Title: Uncharacterized protein (PF3D7_1026300) in Plasmodium falciparum [Q8IJD8]

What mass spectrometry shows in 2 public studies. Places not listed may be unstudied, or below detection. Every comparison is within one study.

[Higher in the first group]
- Plasmodium falciparum IGP2 gametocytes in cultured human red blood cells; DPL deletion vs wild type, day 6: 1.7x (n=4)
- Plasmodium falciparum IGP2 gametocytes in cultured human red blood cells; DPL deletion vs wild type, day 9: 1.6x (n=4)

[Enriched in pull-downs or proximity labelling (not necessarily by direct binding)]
- streptavidin pull-downs from Plasmodium falciparum 3D7 blood-stage parasites expressing 2xFKBP-PfVAP and FRB-miniTurbo; rapalog-induced miniTurbo recruitment to PfVAP vs no rapalog: 2.9x (n=3)